Vitis vinifera ChrR-like cupin domain-containing protein (VIT_14s0030g01720)

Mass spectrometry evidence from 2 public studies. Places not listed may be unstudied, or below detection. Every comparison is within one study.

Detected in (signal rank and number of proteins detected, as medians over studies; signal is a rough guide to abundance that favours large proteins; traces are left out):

- leaf petiole [rank 750 of 3900 (1 study)]
- leaf petiole (Vitis vinifera with Grapevine red blotch virus) [rank 760 of 4000 (1 study)]
- berry mesocarp [rank 800 of 1400 (1 study)]
- leaf (Vitis vinifera with Grapevine red blotch virus) [rank 1300 of 3000 (1 study)]
- leaf [rank 1400 of 2900 (1 study)]

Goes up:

- veraison vs pre-veraison — berry mesocarp of Niagara Rosada grapevine — 3.8x (n=3)
- post-veraison vs pre-veraison — berry mesocarp of Niagara Rosada grapevine — 3.6x (n=3)